MESR3 (Misexpression suppressor of ras 3, isoform B), Drosophila melanogaster

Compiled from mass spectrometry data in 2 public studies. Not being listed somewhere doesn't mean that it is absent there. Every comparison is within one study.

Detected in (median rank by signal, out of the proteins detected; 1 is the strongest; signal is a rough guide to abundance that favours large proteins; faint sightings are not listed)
- prepupa [no. 4300 of 6900 (1 study)]

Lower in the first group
- P. entomophila infection (16 h) vs uninfected — dissected guts of adult male Drosophila melanogaster — 2.6x (n=5)
- P. entomophila infection (16 h) vs uninfected — dissected guts of adult female Drosophila melanogaster — 1.6x (n=5)